Rattus norvegicus Sms – Spermine synthase [Q3MIE9]

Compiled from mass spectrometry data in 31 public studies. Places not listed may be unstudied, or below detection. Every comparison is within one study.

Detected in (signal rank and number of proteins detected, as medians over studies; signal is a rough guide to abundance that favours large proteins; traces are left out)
- cerebellum molecular layer — #1100 of 5100 (1 study)
- heart primordium — #1700 of 7200 (1 study)
- prostate — #1300 of 3900 (1 study)
- cerebellar white matter — #1500 of 4900 (1 study)
- cortical neurons — #1300 of 3300 (2 studies)
- spinal cord — #2200 of 6700 (2 studies, 1200 to 3100)
- neurointermediate lobe of pituitary — #2400 of 7800 (1 study)
- INS-1 cells — #1900 of 5000 (1 study)
- primitive heart tube — #2300 of 7100 (1 study)
- cultured neuronal cells — #2300 of 6300 (1 study)
- brain — #1700 of 3300 (3 studies, 1400 to 1700)
- frontal cortex — #2300 of 5800 (2 studies, 2100 to 2400)
- cochlea — #1400 of 2000 (1 study)
- medial prefrontal cortex — #2200 of 4500 (1 study)
- hippocampus — #2400 of 5200 (6 studies, 1900 to 3200)
- INS-1E cells — #3500 of 10000 (1 study)
- neocortex — #2100 of 3300 (1 study)
- PC12 cells — #2200 of 3600 (1 study)
- cardiomyocytes — #2500 of 4000 (1 study)
- medial amygdala — #2800 of 4500 (1 study)
- nucleus accumbens — #3300 of 5900 (2 studies, 2100 to 4500)
- bone marrow mesenchymal stromal cells — #3800 of 7300 (1 study)
- NR8383 cells — #3800 of 6000 (1 study)

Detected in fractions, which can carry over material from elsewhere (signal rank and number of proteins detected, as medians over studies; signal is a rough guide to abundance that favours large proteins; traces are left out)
- INS-1E cells, cytoplasm — #1700 of 6800 (1 study)

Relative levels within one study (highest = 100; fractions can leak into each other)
- fractions of INS-1E cells: cytoplasm 100, whole 38

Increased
- 7-day myotubes vs undifferentiated myoblasts — membrane-enriched fraction of rat L6 myoblast cell line differentiated into myotubes — 2.2× (n=3)

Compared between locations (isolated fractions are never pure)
- cytoplasm vs total lysate — Rattus norvegicus INS-1E cells — 2.1× higher (n=3)